Title: Xenopus laevis rfc4 RFC2 protein [Q76LD2]

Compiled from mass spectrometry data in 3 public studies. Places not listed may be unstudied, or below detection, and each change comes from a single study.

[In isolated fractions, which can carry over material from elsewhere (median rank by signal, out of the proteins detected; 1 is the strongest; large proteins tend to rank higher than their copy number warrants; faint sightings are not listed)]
* egg extract, chromatin; #42 of 1100 (2 studies, 23 to 62)

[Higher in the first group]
* UV-C irradiated DNA vs untreated DNA — sperm chromatin re-isolated from Xenopus laevis egg extract — 4.7x (n=4)
* UV-C (2000 J/m2) treated vs untreated sperm chromatin, both in mock-depleted extract — chromatin-bound proteins from sperm chromatin incubated in Xenopus laevis egg extract — 3.1x (n=4)

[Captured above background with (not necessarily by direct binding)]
* SCAI-C antibody pull-down vs control IgG — antibody pull-downs from Xenopus laevis egg extract — 33x (n=4)
* DNA beads vs control — DNA-bead pull-downs from Xenopus laevis egg extract — 10x (n=4)